5574494, Small nuclear ribonucleoprotein-associated protein in Aedes aegypti

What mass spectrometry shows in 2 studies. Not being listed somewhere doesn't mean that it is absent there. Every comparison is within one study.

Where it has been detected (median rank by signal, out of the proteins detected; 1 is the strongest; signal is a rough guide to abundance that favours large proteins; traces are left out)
Aag-2 cells (Aedes aegypti with Chikungunya virus); #210 of 1300 (1 study)
Aag-2 cells; #270 of 1400 (1 study)
embryo (Aedes aegypti with Wolbachia pipientis); #720 of 1000 (1 study)
testis (Aedes aegypti with Wolbachia pipientis); #1100 of 2400 (1 study)